Proteome of mouse soleus muscle (rows 1–238 of 1666)

The soleus is a postural calf muscle of the mouse that is rich in slow-twitch, oxidative type I fibres and also contains type IIa fibres. Whole soleus muscles were profiled by isobaric-tag (TMT) mass spectrometry. This was part of a comparison with the fast-twitch extensor digitorum longus and with the flexor digitorum brevis, a foot muscle that tolerates low oxygen.

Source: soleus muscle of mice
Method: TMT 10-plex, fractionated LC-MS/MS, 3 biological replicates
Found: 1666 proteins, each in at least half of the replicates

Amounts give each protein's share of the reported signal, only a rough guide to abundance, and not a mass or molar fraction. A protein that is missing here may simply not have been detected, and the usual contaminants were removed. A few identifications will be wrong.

Ttn [A2ASS6]: 16%
Myh7 [Q91Z83]: 5.5%
Myh1 [Q5SX40]: 1.7%
Actn2 [Q9JI91]: 1.3%
Myl3 [P09542]: 1.3%
Obscn [A2AAJ9]: 0.97%
Ckm [P07310]: 0.93%
Myl11 [P97457]: 0.9%
Flnc [Q8VHX6]: 0.84%
Myl2 [P51667]: 0.83%
Atp2a1 [Q8R429]: 0.83%
Atp5f1a [Q03265]: 0.8%
Mb [P04247]: 0.75%
Aco2 [Q99KI0]: 0.73%
Gapdh [P16858]: 0.62%
Atp5f1b [P56480]: 0.62%
Hadha [Q8BMS1]: 0.59%
Idh2 [P54071]: 0.59%
Mdh2 [P08249]: 0.57%
Nnt [Q61941]: 0.54%
Des [P31001]: 0.53%
Ldhb [P16125]: 0.51%
Aldoa [P05064]: 0.5%
Fabp3 [P11404]: 0.5%
Tnni2 [P13412]: 0.49%
Myom3 [A2ABU4]: 0.48%
Pygm [Q9WUB3]: 0.47%
Tpm3 [P21107]: 0.46%
Tnnc1 [P19123]: 0.46%
Ckmt2 [Q6P8J7]: 0.45%
Tnnc2 [P20801]: 0.44%
Ryr1 [E9PZQ0]: 0.43%
Myl1 [P05977]: 0.43%
Fbn1 [Q61554]: 0.42%
Mdh1 [P14152]: 0.4%
Tnni1 [Q9WUZ5]: 0.38%
Fhl1 [P97447]: 0.38%
Acadvl [P50544]: 0.37%
Got2 [P05202]: 0.37%
Ogdh [Q60597]: 0.35%
Hadhb [Q99JY0]: 0.35%
Pgk1 [P09411]: 0.34%
Immt [Q8CAQ8]: 0.34%
Tpm2 [P58774]: 0.33%
Anxa6 [P14824]: 0.33%
Eno3 [P21550]: 0.32%
Ca3 [P16015]: 0.32%
Slc25a3 [Q8VEM8]: 0.32%
Sucla2 [Q9Z2I9]: 0.32%
Myot [Q9JIF9]: 0.31%
Acsl1 [P41216]: 0.31%
Vdac1 [Q60932]: 0.31%
Naca [P70670]: 0.3%
Tf [Q921I1]: 0.3%
Klhl41 [A2AUC9]: 0.3%
Acat1 [Q8QZT1]: 0.3%
Srl [Q7TQ48]: 0.3%
Acaa2 [Q8BWT1]: 0.29%
Ldha [P06151]: 0.28%
Slc25a4 [P48962]: 0.28%
Pgm1 [Q9D0F9]: 0.27%
Ndufs1 [Q91VD9]: 0.27%
Dld [O08749]: 0.27%
Gpi [P06745]: 0.26%
Etfb [Q9DCW4]: 0.26%
Cs [Q9CZU6]: 0.26%
Myoz2 [Q9JJW5]: 0.26%
Got1 [P05201]: 0.26%
Ugp2 [Q91ZJ5]: 0.25%
Atp5pd [Q9DCX2]: 0.25%
Atp5po [Q9DB20]: 0.25%
Hspa8 [P63017]: 0.25%
Uqcrc2 [Q9DB77]: 0.24%
Atp1a2 [Q6PIE5]: 0.24%
Dmd [P11531]: 0.24%
Idh3a [Q9D6R2]: 0.24%
Actn3 [O88990]: 0.23%
Ak1 [Q9R0Y5]: 0.23%
Sdha [Q8K2B3]: 0.23%
Hspd1 [P63038]: 0.22%
Hbb-b1 [P02088]: 0.22%
Hadh [Q61425]: 0.22%
Atp5f1c [Q91VR2]: 0.22%
Fabp4 [P04117]: 0.22%
Myh8 [P13542]: 0.21%
Eef1a2 [P62631]: 0.21%
Plin4 [O88492]: 0.21%
Etfdh [Q921G7]: 0.21%
Col12a1 [Q60847]: 0.21%
Pdha1 [P35486]: 0.21%
Acadm [P45952]: 0.2%
Eef2 [P58252]: 0.2%
Ndufv1 [Q91YT0]: 0.2%
Atp5pb [Q9CQQ7]: 0.2%
Etfa [Q99LC5]: 0.2%
Vcl [Q64727]: 0.2%
Lama2 [Q60675]: 0.2%
Tpi1 [P17751]: 0.19%
Uqcrc1 [Q9CZ13]: 0.19%
Hspa9 [P38647]: 0.19%
Mybpc2 [Q5XKE0]: 0.19%
Acadl [P51174]: 0.18%
Casq1 [O09165]: 0.18%
Pfkm [P47857]: 0.18%
Uqcrfs1 [Q9CR68]: 0.18%
Cpt1b [Q924X2]: 0.18%
Acta1 [P68134]: 0.18%
Lmna [P48678]: 0.17%
Vcp [Q01853]: 0.17%
Slc25a12 [Q8BH59]: 0.17%
Pdlim1 [O70400]: 0.17%
Myl6b [Q8CI43]: 0.17%
Casq2 [O09161]: 0.17%
Hspg2 [Q05793]: 0.16%
Fh [P97807]: 0.16%
Lamc1 [P02468]: 0.16%
Ndufa4 [Q62425]: 0.16%
Sptan1 [P16546]: 0.16%
Pdhb [Q9D051]: 0.15%
Vdac2 [Q60930]: 0.15%
Atp5pf [P97450]: 0.15%
Pgam2 [O70250]: 0.15%
Hspa5 [P20029]: 0.15%
Eno1 [P17182]: 0.15%
Nipsnap2 [O55126]: 0.15%
Smyd1 [P97443]: 0.15%
Hspa4 [Q61316]: 0.15%
Cox4i1 [P19783]: 0.15%
Sdhb [Q9CQA3]: 0.15%
Vim [P20152]: 0.14%
Oxct1 [Q9D0K2]: 0.14%
Tufm [Q8BFR5]: 0.14%
Trdn [E9Q9K5]: 0.14%
Echs1 [Q8BH95]: 0.14%
Ndufa9 [Q9DC69]: 0.14%
Col1a1 [P11087]: 0.14%
Cox5a [P12787]: 0.14%
Ndufb10 [Q9DCS9]: 0.14%
Dync1h1 [Q9JHU4]: 0.13%
Cox5b [P19536]: 0.13%
Cavin1 [O54724]: 0.13%
Ndufa10 [Q99LC3]: 0.13%
Eci1 [P42125]: 0.13%
Tpm1 [P58771]: 0.13%
Anxa2 [P07356]: 0.13%
Ywhae [P62259]: 0.13%
Park7 [Q99LX0]: 0.13%
Hk2 [O08528]: 0.13%
Flna [Q8BTM8]: 0.12%
Col1a2 [Q01149]: 0.12%
Ndufs4 [Q9CXZ1]: 0.12%
Sptbn1 [Q62261]: 0.12%
Hsp90ab1 [P11499]: 0.12%
Cfl2 [P45591]: 0.12%
Ndufa2 [Q9CQ75]: 0.12%
Decr1 [Q9CQ62]: 0.12%
Acads [Q07417]: 0.12%
Myoz1 [Q9JK37]: 0.12%
Map4 [P27546]: 0.12%
Trim72 [Q1XH17]: 0.12%
Coq8a [Q60936]: 0.12%
Vdac3 [Q60931]: 0.11%
Crat [P47934]: 0.11%
Bdh1 [Q80XN0]: 0.11%
Uba1 [Q02053]: 0.11%
Chchd3 [Q9CRB9]: 0.11%
Akr1b1 [P45376]: 0.11%
Cycs [P62897]: 0.11%
Lrpprc [Q6PB66]: 0.11%
Eprs1 [Q8CGC7]: 0.11%
P4hb [P09103]: 0.11%
Prdx3 [P20108]: 0.11%
Ivd [Q9JHI5]: 0.11%
Hspe1 [Q64433]: 0.1%
Hspb1 [P14602]: 0.1%
Dlat [Q8BMF4]: 0.1%
Synpo2 [Q91YE8]: 0.1%
Cox6b1 [P56391]: 0.1%
Dlst [Q9D2G2]: 0.1%
Ech1 [O35459]: 0.1%
Col6a1 [Q04857]: 0.1%
Adss1 [P28650]: 0.1%
Gys1 [Q9Z1E4]: 0.1%
Nrap [Q80XB4]: 0.1%
Phb2 [O35129]: 0.099%
Sod2 [P09671]: 0.099%
Aldh6a1 [Q9EQ20]: 0.097%
Cryab [P23927]: 0.097%
Bin1 [O08539]: 0.096%
Ndufa7 [Q9Z1P6]: 0.095%
Bag3 [Q9JLV1]: 0.094%
Lmcd1 [Q8VEE1]: 0.094%
Phb1 [P67778]: 0.094%
Ndufv2 [Q9D6J6]: 0.093%
Glud1 [P26443]: 0.092%
Ldb3 [Q9JKS4]: 0.092%
Sptb [P15508]: 0.091%
Synm [Q70IV5]: 0.091%
Slc25a11 [Q9CR62]: 0.091%
Gpd1 [P13707]: 0.091%
Ndufa8 [Q9DCJ5]: 0.09%
Acyp2 [P56375]: 0.09%
Hpx [Q91X72]: 0.089%
Ndrg2 [Q9QYG0]: 0.089%
Pzp [Q61838]: 0.089%
Prdx1 [P35700]: 0.089%
Ywhag [P61982]: 0.089%
Apoa1 [Q00623]: 0.088%
Anxa5 [P48036]: 0.088%
Ndufs8 [Q8K3J1]: 0.086%
Col6a2 [Q02788]: 0.086%
Ppp2r1a [Q76MZ3]: 0.085%
Gsto1 [O09131]: 0.085%
Cltc [Q68FD5]: 0.084%
Myh11 [O08638]: 0.084%
Stip1 [Q60864]: 0.084%
Mtco2 [P00405]: 0.083%
Dcn [P28654]: 0.083%
Ankrd2 [Q9WV06]: 0.082%
Ppia [P17742]: 0.082%
Atp5me [Q06185]: 0.082%
Wdr1 [O88342]: 0.081%
Prdx6 [O08709]: 0.081%
Cyc1 [Q9D0M3]: 0.079%
Gatd3 [Q9D172]: 0.079%
Bgn [P28653]: 0.079%
Npepps [Q11011]: 0.078%
Pebp1 [P70296]: 0.077%
Lamb2 [Q61292]: 0.077%
Calm2 [P0DP27]: 0.076%
Myh9 [Q8VDD5]: 0.076%
Thbs4 [Q9Z1T2]: 0.076%
Lum [P51885]: 0.075%
Cox6c [Q9CPQ1]: 0.074%
Lamb1 [P02469]: 0.074%
Csrp3 [P50462]: 0.074%
Ndufa6 [Q9CQZ5]: 0.074%
Actn1 [Q7TPR4]: 0.073%

Slow-fibre proteins are prominent: beta-myosin heavy chain Myh7, the slow light chains Myl3 and Myl2, and slow troponins C and I. So are myoglobin and mitochondrial enzymes of the citric acid cycle and fatty acid oxidation, such as aconitase, Hadha/Hadhb and Acadvl. Myh1 and fast troponins also appear, reflecting the mixed fibre makeup of the mouse soleus.